# Ciliary neurotrophic factor (Cntf), Mus musculus

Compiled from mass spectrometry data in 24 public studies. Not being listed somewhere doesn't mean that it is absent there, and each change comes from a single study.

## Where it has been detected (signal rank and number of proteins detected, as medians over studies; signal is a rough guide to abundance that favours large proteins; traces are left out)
* sciatic nerve — rank 360 of 5500 (6 studies, 170 to 1200)
* peripheral nerve — rank 380 of 2900 (1 study)
* podocytes — rank 1100 of 7400 (1 study)
* dorsal root ganglion — rank 1400 of 7900 (3 studies, 760 to 2000)
* NCU10K cells — rank 1500 of 3600 (1 study)
* cortical astrocytes — rank 2500 of 6500 (1 study)
* spinal cord stem cell cultures — rank 3500 of 7700 (1 study)
* spinal cord — rank 3000 of 5400 (2 studies, 2300 to 3600)
* retina — rank 4500 of 7700 (1 study)
* hippocampus — rank 4100 of 5800 (2 studies, 3400 to 4700)
* subcutaneous adipose tissue — rank 5700 of 8700 (1 study)
* glomeruli — rank 6200 of 9700 (1 study)
* embryonic fibroblasts — rank 6100 of 9000 (1 study)

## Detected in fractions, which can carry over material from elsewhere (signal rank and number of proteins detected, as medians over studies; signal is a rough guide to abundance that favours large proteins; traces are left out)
* sciatic nerve, myelin — rank 190 of 1000 (1 study)

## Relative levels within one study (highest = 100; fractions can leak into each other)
* sciatic nerve 100, dorsal root ganglion 10, dorsal spinal cord 4

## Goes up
* lysolecithin lesion at 7 dpi vs no injection — corpus callosum of mice — quantified only in 7 dpi (n=4)
* lysolecithin lesion at 14 dpi vs no injection — corpus callosum of mice — quantified only in 14 dpi (n=5)
* anti-THSD7A IgG vs control IgG, in wild-type mice — isolated glomeruli of mice — 2.3× (n=7)
* K6W-Ub transgenic vs wild type, at postnatal day 1 — whole lenses of postnatal day 1 C57BL/6J mice — 1.6× (n=3)
* rd10 (vehicle-treated) vs normal C57BL/6J — neural retina of mice at postnatal day 18 — 1.7× (n=4)

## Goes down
* spared nerve injury vs sham surgery, 14 days after — sciatic nerve of 4-week-old male mice — 1.6× (n=6)

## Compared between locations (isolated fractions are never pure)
* dorsal spinal cord vs dorsal root ganglia — Mus musculus — 2.4× lower (n=6)